Myoglobin (MB) in Homo sapiens

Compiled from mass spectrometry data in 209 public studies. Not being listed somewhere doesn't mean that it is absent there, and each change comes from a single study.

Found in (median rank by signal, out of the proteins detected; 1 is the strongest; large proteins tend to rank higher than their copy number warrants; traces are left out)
- right ventricle myocardium  no. 1 of 2600 (1 study)
- type 2 skeletal muscle fibers  no. 1 of 1900 (1 study)
- type 1 skeletal muscle fibers  no. 2 of 1900 (1 study)
- skeletal muscle interstitial fluid  no. 1 of 380 (1 study)
- interventricular septum  no. 5 of 5400 (1 study)
- left atrium  no. 5 of 5300 (1 study)
- left ventricle myocardium  no. 4 of 2700 (3 studies, 2 to 12)
- right atrium  no. 7 of 5200 (2 studies, 4 to 10)
- skeletal muscle  no. 5 of 2100 (17 studies, middle half 3 to 13)
- muscle-tendon tissue  no. 6 of 3000 (1 study)
- heart left ventricle  no. 7 of 3100 (5 studies, 5 to 19)
- right atrial appendage  no. 10 of 3900 (1 study)
- left ventricle  no. 12 of 5000 (5 studies, 1 to 39)
- soleus muscle  no. 13 of 4700 (2 studies, 1 to 25)
- skeletal muscle fibers  no. 9 of 2200 (7 studies, 1 to 53)
- heart  no. 12 of 2400 (6 studies, 2 to 26)
- anus  no. 15 of 2600 (1 study)
- myocardium  no. 23 of 2800 (1 study)
- left atrial appendage  no. 32 of 2200 (1 study)
- cardiac organoids  no. 200 of 5200 (2 studies, 63 to 340)
- carotid artery  no. 55 of 370 (1 study)
- mammary xenograft tumor (Homo sapiens with Mus musculus)  no. 270 of 8100 (1 study)
- outer annulus fibrosus  no. 120 of 1500 (1 study)
- blood  no. 100 of 950 (1 study)
- vertebra  no. 260 of 5700 (1 study)
- prostate cancer organoids  no. 300 of 7100 (1 study)
- stem cell-derived cardiomyocyte aggregates  no. 260 of 4000 (1 study)
- oral squamous cell carcinoma  no. 280 of 4600 (1 study)
- vertebral bone marrow  no. 130 of 760 (1 study)
- inner annulus fibrosus  no. 150 of 970 (1 study)
- surgical drain fluid  no. 200 of 1700 (1 study)
- coronary artery  no. 170 of 880 (1 study)
- NP/inner annulus fibrosus  no. 200 of 990 (1 study)
- nucleus pulposus  no. 180 of 830 (1 study)
- lymph node perfusate  no. 250 of 1500 (1 study)
- pelvis bone marrow  no. 480 of 5500 (1 study)
- sural nerve  no. 200 of 920 (1 study)
- skull bone marrow  no. 460 of 4300 (1 study)
- mitral valve  no. 300 of 1900 (2 studies, 260 to 360)
- oral squamous cell carcinoma tissue  no. 300 of 1700 (1 study)
- sonicate fluid  no. 240 of 1000 (1 study)
- articular cartilage  no. 490 of 3800 (2 studies, 320 to 650)
- thyroid  no. 400 of 1900 (1 study)
- nasal epithelium ALI culture  no. 590 of 4300 (1 study)
- iPSC-derived cardiomyocytes  no. 810 of 6300 (4 studies, 260 to 5700)
- blood serum  no. 370 of 1300 (1 study)
- skull  no. 710 of 4200 (2 studies, 210 to 1200)
- nasal epithelium ALI culture (Homo sapiens with Severe acute respiratory syndrome coronavirus 2)  no. 720 of 4300 (1 study)
- drain fluid  no. 440 of 1500 (1 study)
- thrombus  no. 580 of 2300 (1 study)
- head and neck squamous cell carcinoma tumor  no. 1200 of 9200 (1 study)
- intracranial artery  no. 290 of 420 (1 study)
- sweat  no. 420 of 920 (2 studies, 410 to 440)
- trigeminal ganglion  no. 680 of 2300 (1 study)
- visceral adipose tissue  no. 640 of 2000 (2 studies, 280 to 1000)
- cardiac microtissue  no. 840 of 3300 (1 study)
- thyroid gland  no. 940 of 4000 (1 study)
- ocular surface  no. 610 of 1600 (1 study)
- prostate cancer cells  no. 1500 of 9600 (1 study)
- air-liquid interface bronchial epithelial cultures (Homo sapiens with Rhinovirus C)  no. 690 of 1900 (1 study)
- blood plasma  no. 520 of 840 (1 study)
- cerebrospinal fluid  no. 580 of 1100 (3 studies, 410 to 880)
- femoral artery  no. 1100 of 3600 (1 study)
- VCaP cells  no. 1500 of 6300 (2 studies, 630 to 2400)
- tear fluid  no. 1100 of 3000 (5 studies, 280 to 1900)
- bronchoalveolar lavage fluid  no. 890 of 1900 (2 studies, 840 to 930)
- EBC-1 cells  no. 1600 of 5000 (2 studies, 1300 to 1900)
- 22Rv1 cells  no. 1700 of 5600 (6 studies, 470 to 3700)
- thoracic aorta  no. 1900 of 6800 (1 study)
- vertebra bone marrow  no. 1800 of 5400 (1 study)
- aortic valve  no. 1500 of 3800 (1 study)
- LNCaP cells  no. 2000 of 6300 (5 studies, 990 to 2500)
- MFM223 and MDA-MB-231 cells  no. 2100 of 6900 (1 study)
- meninges  no. 1500 of 3100 (1 study)
- SK-BR-3 cells  no. 2100 of 5600 (3 studies, 1100 to 3400)
- HCC1937 cells  no. 1800 of 4100 (1 study)
- infrarenal aorta  no. 1400 of 2300 (1 study)
- MCF-7 cells  no. 2100 of 4600 (22 studies, middle half 1600 to 3900)
- THP-1 cells (Homo sapiens with Mycobacterium marinum)  no. 1700 of 3100 (1 study)
- MCF7 and T47D cells  no. 2700 of 7400 (1 study)
- COR-L24 cells  no. 2900 of 8500 (1 study)
- MDA-MB-468 cells  no. 2600 of 6700 (3 studies, 2100 to 3800)
- MDA-MB-415 cells  no. 2100 of 4000 (1 study)
- breast tumor  no. 2400 of 5000 (2 studies, 1800 to 3000)
- occipital artery  no. 2300 of 4200 (1 study)
- lung  no. 2400 of 4600 (4 studies, 1200 to 5600)
- BT-20 cells  no. 2800 of 6000 (2 studies, 1200 to 4300)
- LNCaP AI cells  no. 2900 of 6700 (1 study)
- metastatic pancreatic ductal adenocarcinoma tumor  no. 3200 of 7000 (1 study)
- Jurkat cells  no. 3500 of 8000 (2 studies, 1900 to 5100)
- TT cells  no. 3600 of 8100 (1 study)
- colon goblet cells  no. 3400 of 6800 (1 study)
- colon  no. 2700 of 4400 (1 study)
- retinal pigment epithelium  no. 3500 of 7100 (1 study)
- BT-474 cells  no. 3200 of 5800 (4 studies, 1300 to 4100)
- OPM-2 cells  no. 3900 of 8100 (1 study)
- mammary epithelial and breast cancer cell lines  no. 3000 of 4300 (1 study)
- GP2d cells  no. 3800 of 6700 (1 study)
- Capan-2 cells  no. 3300 of 4900 (1 study)
- colorectal cancer organoids  no. 3800 of 6200 (1 study)
- colorectal tumor  no. 4900 of 10000 (1 study)
- sperm  no. 4100 of 6800 (2 studies, 2900 to 5300)
- A549 cells (Homo sapiens with Simian adenovirus Y25 with Severe acute respiratory syndrome coronavirus 2)  no. 4100 of 6400 (1 study)
- HPAC cells  no. 4000 of 6100 (1 study)
- PANC-1 cells  no. 4800 of 8600 (1 study)
- SK-MEL-28 cells  no. 5500 of 11000 (1 study)
- 1321N1 cells  no. 5600 of 11000 (1 study)
- A549 cells  no. 4700 of 7800 (4 studies, 2700 to 6400)
- transplanted colon organoids  no. 4400 of 6700 (1 study)
- prefrontal cortex  no. 5000 of 8500 (1 study)
- NCI-H660 cells  no. 5400 of 9500 (1 study)
- SW1990 cells  no. 4700 of 7000 (1 study)
- NCI-H1975 cells  no. 5100 of 7900 (1 study)
- ovarian tumor  no. 5400 of 8900 (1 study)
- colon organoids  no. 5100 of 7400 (1 study)
- iPSC-derived retinal pigment epithelium  no. 5200 of 7600 (1 study)
- PSN1 cells  no. 6000 of 8900 (1 study)

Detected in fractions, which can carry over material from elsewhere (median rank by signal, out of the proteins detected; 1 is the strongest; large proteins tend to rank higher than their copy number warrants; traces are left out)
- skeletal muscle, mitochondria-enriched fraction  no. 28 of 1100 (1 study)
- blood, depleted of abundant proteins  no. 120 of 710 (1 study)
- blood plasma, depleted of abundant proteins  no. 340 of 1900 (2 studies, 330 to 350)

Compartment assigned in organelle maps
- cytosol  CFBE41o- cells
- cytosol, including cytoskeleton  MCF7 cells

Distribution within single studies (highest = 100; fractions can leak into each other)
- prostate cancer cell lines 100, breast cancer cell lines 25, soft tissue cancer cell lines 6, pancreas cancer cell lines 6, down to thyroid cancer cells 1
- SK-BR-3 cells 100, MCF7 cells 58, LCC2 cells 57, HCC70 cells 51, down to HCC1569 cells 20
- HCC1419 cells 100, HCC1143 cells 52, BT-20 cells 37, MCF7 cells 33, down to MDA-MB-157 cells 14
- MDA-MB-468 cells 100, SUM185PE cells 74, HCC1599 cells 58, HCC1937 cells 54, down to BT-549 cells 23
- COR-L24 cells 100, TT cells 66
- pelvis 100, skull 26, vertebra 22
- MCF7 cells 100, NCI-H1975 cells 42, NCI-H2030 cells 22
- NCI-H1975 cells culture medium 100, NCI-H1437 cells culture medium 99, NCI-H23 cells culture medium 13

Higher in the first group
- human 22Rv1 prostate cancer cells vs human RWPE-1 benign prostate epithelial cells; 22Rv1 prostate cancer cells vs benign RWPE-1 cells, both in MEM: 20x (n=3)
- serum of patients undergoing elective major surgery; end of surgery vs before surgery: 11x (n=20)
- serum of patients undergoing elective major surgery; first postoperative day vs before surgery: 6.1x (n=20)
- surgically resected breast tissue from patients with triple-negative breast cancer; triple-negative breast tumor vs matched adjacent non-tumor tissue: 3.2x (n=9)
- embryoid bodies differentiated from human HS980 embryonic stem cells vs human HS980 embryonic stem cells; embryoid body differentiation vs undifferentiated stem cells: 2.3x (n=3)
- human iPSC-derived cardiomyocytes; day 60 vs day 5 of maturation, wild type: 240x (n=3)
- human iPSC-derived cardiomyocytes; day 60 vs day 5 of maturation, cTnC D65A mutant: 290x (n=3)
- immortalized human KM155C25 skeletal muscle satellite cells; differentiation day 3 (72 h) vs proliferating myoblasts (day -1): 1.7x (n=3)
- immortalized human KM155C25 skeletal muscle satellite cells; differentiation day 4 (96 h) vs proliferating myoblasts (day -1): 2.1x (n=3)
- human LNCaP prostate cancer cells vs human RWPE-1 benign prostate epithelial cells; LNCaP prostate cancer cells vs benign RWPE-1 cells, both in MEM: 25x (n=3)
- human MCF7 breast cancer cells; STARD7 shRNA knockdown vs control shRNA: 2.6x (n=3)
- human MCF7 breast cancer cells; tamoxifen-resistant (TAMR) vs parental, both serum-starved and unstimulated: 2.6x (n=3)
- human MCF7 breast cancer cells; tamoxifen-resistant (TAMR) cells with 4-hydroxytamoxifen vs parental cells in normal medium: 3.1x (n=3)
- human PANC-1 pancreatic cancer cells; RMC-7977 (168 h) vs DMSO: 3.4x (n=3)
- human PC3 prostate cancer cells vs human RWPE-1 benign prostate epithelial cells; PC3 prostate cancer cells vs benign RWPE-1 cells, both in MEM: 2x (n=3)
- human PC-3 prostate cancer cells; β-boswellic acid (50 µM, 48 h) vs untreated: 1.8x (n=3)
- human SW1222 colorectal cancer cells; hypoxia vs normoxia, both at pH 7.4: 2.8x (n=3)
- human SW1222 colorectal cancer cells; hypoxia vs normoxia, both at pH 6.4: 2.6x (n=3)
- urine of adult people; CKD stage 5 vs healthy controls: 280x (n=6)
- urine of adult people; CKD stage 5 vs CKD stage 1: 6.5x (n=9)
- human WaGa Merkel cell carcinoma cells; TA shRNA knockdown vs no knockdown, both with doxycycline for 9 days: 7x (n=3)
- human WaGa Merkel cell carcinoma cells; TA shRNA knockdown vs wild type (10 days): 3x (n=3)

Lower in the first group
- amniotic fluid supernatant from human fetal pregnancies; myelomeningocele vs healthy fetuses: 1.9x (n=18)
- human pluripotent stem cell-derived cardiac organoids (DM-matured) with corrected DSP gene; INCB054329 vs vehicle in DSP-corrected organoids: 3.3x (n=4)
- human DLD-1 colorectal cancer cells; WEHI-092 (10 µM, 6 h) vs DMSO: 1.6x (n=5)
- human DLD-1 colorectal adenocarcinoma cells; WEHI-092 (6 h) vs DMSO: 1.6x (n=5)
- laser-microdissected epithelial cells from human fallopian tube lesions and high-grade serous carcinoma; STIL vs FOXJ1-negative epithelium: 2.5x (n=8)
- left ventricular heart tissue of humans; Barth syndrome vs non-failing donors: 1.9x (n=13)
- lung tissue of non-small cell lung cancer patients; lung tumor vs normal tumor-adjacent tissue: 6x (n=25)
- early-stage non-small cell lung cancer tumours; squamous cell carcinoma vs adenocarcinoma: 1.4x (n=32)
- human MCF7 breast cancer cells; co-culture with MDA-MB-231 cells (24 h, Transwell) vs culture alone: 1.4x (n=3)
- human induced pluripotent stem cell-derived retinal pigment epithelium monolayers; 12 h after enzymatic dissociation vs undissociated monolayer: 2.1x (n=3)
- human induced pluripotent stem cell-derived retinal pigment epithelium monolayers; 48 h after enzymatic dissociation vs undissociated monolayer: 2.5x (n=3)
- human SUM159 breast cancer cells; MZ1-resistant vs parental: 2.3x (n=4)

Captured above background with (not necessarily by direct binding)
- StcE E447D mucin pull-downs from human Capan-2 pancreatic cancer cell lysate vs human Capan-2 pancreatic cancer cell lysate; StcE E447D pull-down vs unenriched lysate: 12x (n=3)

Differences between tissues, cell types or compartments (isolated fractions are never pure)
- Homo sapiens cerebrospinal fluid; extracellular vesicles vs input CSF: quantified only in input CSF (n=2, technical repeats)
- Homo sapiens; skull vs pelvis: 3.9x lower (n=15)

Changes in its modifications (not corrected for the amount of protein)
- K43 ubiquitylation (GlyGly on lysine) (P02144): left atrial appendage tissue of patients undergoing cardiac valve surgery; atrial fibrillation vs sinus rhythm: 1.9x higher (n=3)
- S145 phosphorylation (P02144): left ventricle myocardium of adult humans; advanced heart failure vs non-failing control: 3.1x lower (n=8)